# SRP14 (Signal recognition particle 14 kDa protein), Gallus gallus [Q5ZIE3]

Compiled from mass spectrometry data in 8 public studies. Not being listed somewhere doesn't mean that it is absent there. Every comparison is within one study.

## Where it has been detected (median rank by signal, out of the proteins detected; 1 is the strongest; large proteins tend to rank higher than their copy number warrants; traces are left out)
midbrain — #1600 of 5800 (1 study)
chondrogenic micromass culture — #2000 of 5900 (1 study)
liver — #2400 of 5300 (1 study)
DT40 cells — #3200 of 5100 (2 studies, 2300 to 4200)
bursa of Fabricius (Gallus gallus with Reticuloendotheliosis virus) — #3500 of 5600 (1 study)
brain — #4400 of 6300 (1 study)

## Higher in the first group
day 15 vs day 1 of chondrogenic culture [chondrogenic micromass cultures from chicken embryonic limb bud chondroprogenitor cells]: 2.2x (n=3)

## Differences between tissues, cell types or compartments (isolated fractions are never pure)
migrasomes (collagen) vs cell body [Gallus gallus embryo cells]: 1.4x higher (n=3)